Title: ATP-dependent RNA helicase HCA4 (HCA4), Saccharomyces cerevisiae

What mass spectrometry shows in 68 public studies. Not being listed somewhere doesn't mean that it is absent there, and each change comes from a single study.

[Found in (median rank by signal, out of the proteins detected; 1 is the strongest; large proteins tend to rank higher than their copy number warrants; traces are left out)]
- cultured cells | #1200 of 3400 (54 studies, middle half 810 to 1600)

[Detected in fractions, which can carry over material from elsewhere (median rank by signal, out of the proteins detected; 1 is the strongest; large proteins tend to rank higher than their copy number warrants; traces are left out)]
- cultured cells, chromatin | #240 of 4300 (2 studies, 130 to 360)
- cultured cells, pellet fraction (high molecular weight complexes) | #120 of 830 (1 study)
- cultured cells, nucleus | #250 of 3400 (1 study)
- cultured cells, crude membranes | #330 of 3500 (1 study)
- cultured cells, 78,000 g pellet | #320 of 2800 (1 study)
- cultured cells, ribosomes | #290 of 1900 (1 study)
- cultured cells, 24,000 g pellet | #430 of 3400 (1 study)
- cultured cells, 12,000 g pellet | #620 of 3600 (1 study)
- cultured cells, mitochondria | #690 of 3000 (1 study)
- cultured cells, insoluble fraction | #720 of 3000 (2 studies, 620 to 810)
- cultured cells, soluble fraction | #770 of 2700 (1 study)
- cultured cells, 6,000 g pellet | #990 of 4000 (1 study)
- cultured cells, 1,000 g pellet | #1100 of 3900 (1 study)

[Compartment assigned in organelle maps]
- nucleus | yeast cells

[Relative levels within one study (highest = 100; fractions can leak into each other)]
- fractions of cultured cells: crude membranes 100, whole 53, ER membranes, Rtn1 immunoisolation 38, carbonate-washed membranes 26
- fractions of cultured cells: 30 kDa filter retentate 100, 50 kDa filter retentate 78, 100 kDa filter retentate 16
- fractions of cultured cells: 78,000 g pellet 100, 24,000 g pellet 82, 12,000 g pellet 57, 6,000 g pellet 41, down to cytosol 24

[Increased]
- 0.45 mM H2O2 (15 min) vs untreated, monosome fraction — sucrose gradient fractions of formaldehyde-crosslinked cytoplasmic extracts from Saccharomyces cerevisiae BY4741 cells — 4.1-fold (n=4)
- 10 mM 3-AT (15 min) vs untreated, monosome fraction — sucrose gradient fractions of formaldehyde-crosslinked cytoplasmic extracts from Saccharomyces cerevisiae BY4741 cells — 3.8-fold (n=4)
- 30 min recovery vs YPE growth, wild type — Saccharomyces cerevisiae cells — 1.7-fold (n=3)
- 2 h recovery vs YPE growth, wild type — Saccharomyces cerevisiae cells — 2.2-fold (n=3)
- pho81 deletion vs wild type, both under phosphate starvation — Saccharomyces cerevisiae W303-derived yeast cells — 1.5-fold (n=3)
- oleate vs glucose as carbon source — whole cells of Saccharomyces cerevisiae strain BY4741 — 1.6-fold (n=4)

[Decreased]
- tunicamycin (4 h) vs untreated — wild-type Saccharomyces cerevisiae cells grown in SCD medium — 2.8-fold (n=4)
- rpn4 deletion vs wild type, both untreated — wild-type Saccharomyces cerevisiae cells grown in SCD medium — 1.5-fold (n=4)
- tunicamycin (4 h) vs untreated, in rpn4 deletion cells — wild-type Saccharomyces cerevisiae cells grown in SCD medium — 2.3-fold (n=4)
- 46 °C for 30 min vs 25 °C — soluble fraction of Saccharomyces cerevisiae cultures — quantified only in 25 °C (n=3)
- Zeocin vs untreated, in wild-type cells — chromatin fraction of alpha-factor G1-arrested Saccharomyces cerevisiae cells — 2-fold (n=3)
- 42 °C for 60 min vs 25 °C, Hsf1-depleted Msn2/4-deleted cells — Saccharomyces cerevisiae cells — 3.4-fold (n=3)
- Hsf1 depletion with Msn2/Msn4 deletion vs wild type, at 42 °C for 60 min — Saccharomyces cerevisiae cells — 3-fold (n=3)
- Hsf1 depletion with Msn2/Msn4 deletion vs control strain, at 42 °C for 30 min — Saccharomyces cerevisiae anchor-away strain cells — 1.5-fold (n=3)
- 8 mM DTT (2 h) vs untreated — whole-cell homogenate of Saccharomyces cerevisiae (strain SSY122) cells grown in SCD medium — 1.8-fold (n=3)
- 2 ug/ml tunicamycin (3 h) vs untreated — whole-cell homogenate of Saccharomyces cerevisiae (strain SSY122) cells grown in SCD medium — 2.2-fold (n=3)
- ethanol vs glucose as carbon source, wild type — Saccharomyces cerevisiae cells — 7.6-fold (n=4)

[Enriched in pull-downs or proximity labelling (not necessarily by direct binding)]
- Lsm1-TAP pull-down vs total extract — TAP-tag purifications from Saccharomyces cerevisiae cells vs total protein extract of Saccharomyces cerevisiae cells — 3.5-fold (n=3)
- eIF2A-TAP pull-down vs total lysate input — Saccharomyces cerevisiae eIF2A-TAP strain with catalytic-dead Xrn1 (D206A), grown in YPGlu medium — 14-fold (n=6)
- Pwp2-GFP pull-down vs GFP alone, both with empty vector — GFP-Trap pull-downs from baker's yeast cells — 18-fold (n=4)
- Pwp2-GFP pull-down vs GFP alone, both with b2-DHFR clogger induced — GFP-Trap pull-downs from baker's yeast cells — 9.7-fold (n=4)
- Utp18-GFP pull-down vs GFP alone, both with empty vector — GFP-Trap pull-downs from baker's yeast cells — 18-fold (n=4)
- Utp18-GFP pull-down vs GFP alone, both with b2-DHFR clogger induced — GFP-Trap pull-downs from baker's yeast cells — 8.7-fold (n=4)

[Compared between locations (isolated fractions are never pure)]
- pellet vs supernatant fraction, unstressed — high-speed sedimentation fractions of cross-linked lysate of Saccharomyces cerevisiae cells expressing Myc-tagged Tpk3 — 14-fold higher (n=3)
- Elo3-isolated ER membranes vs whole cell lysate — Saccharomyces cerevisiae cells expressing Elo3 bait grown in SCD complete medium — 1.8-fold lower (n=3)
- Rtn1-isolated ER membranes vs whole cell lysate — Saccharomyces cerevisiae cells expressing Rtn1 bait grown in SCD complete medium — 1.9-fold lower (n=3)

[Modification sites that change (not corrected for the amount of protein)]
- S714 phosphorylation (P20448): nitrogen starvation vs exponential growth, wild type — Saccharomyces cerevisiae wild-type cells grown in synthetic dextrose complete medium — 3.1-fold lower (n=6)